**BT_1697 (Pyruvate carboxylase subunit B), Bacteroides thetaiotaomicron**

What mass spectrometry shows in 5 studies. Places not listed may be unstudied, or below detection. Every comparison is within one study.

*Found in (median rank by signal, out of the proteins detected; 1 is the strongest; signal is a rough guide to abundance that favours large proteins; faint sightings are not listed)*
- cultured cells (Bacteroides thetaiotaomicron with Agathobacter rectalis): rank 280 of 2000 (1 study)
- cultured cells: rank 290 of 1900 (4 studies, 180 to 650)

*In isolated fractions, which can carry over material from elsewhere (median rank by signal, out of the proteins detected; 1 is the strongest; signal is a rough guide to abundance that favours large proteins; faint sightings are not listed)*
- cultured cells, membranes: rank 320 of 3200 (1 study)

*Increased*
- egg-white protein vs glucose as sole carbon source [Bacteroides thetaiotaomicron VPI-5482 cultures in minimal medium]: 2.2x (n=3)
- mucin vs glucose as sole carbon source [Bacteroides thetaiotaomicron VPI-5482 cultures in minimal medium]: 2.7x (n=3)
- soy protein vs glucose as sole carbon source [Bacteroides thetaiotaomicron VPI-5482 cultures in minimal medium]: 2.6x (n=3)
- yeast protein vs glucose as sole carbon source [Bacteroides thetaiotaomicron VPI-5482 cultures in minimal medium]: 4x (n=3)
- rokA deletion in ppGpp0 background vs ppGpp0 alone [whole cells of Bacteroides thetaiotaomicron VPI-5482]: 1.7x (n=6)

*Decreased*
- BT1221 (G6PDH) deletion vs wild type [whole cells of Bacteroides thetaiotaomicron VPI-5482]: 1.7x (n=6)